== Elmsan1 ELM2 and Myb/SANT-like domain-containing 1, Mus musculus ==

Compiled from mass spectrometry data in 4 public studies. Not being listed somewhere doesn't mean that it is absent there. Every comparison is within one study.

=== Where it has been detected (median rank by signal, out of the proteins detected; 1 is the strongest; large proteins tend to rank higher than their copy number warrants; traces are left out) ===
• embryonic fibroblasts	rank 4300 of 6500 (1 study)
• MH22a cells	rank 4300 of 6300 (1 study)

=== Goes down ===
• CD8 T cells from spleen of mice; Ant2 knockout vs wild type: quantified only in Wild type (n=5)
• allograft tumors of mouse melanoma cells grown in C57BL/6 mice; Ndufs4 knockout vs non-targeting control: 1.4-fold (n=4)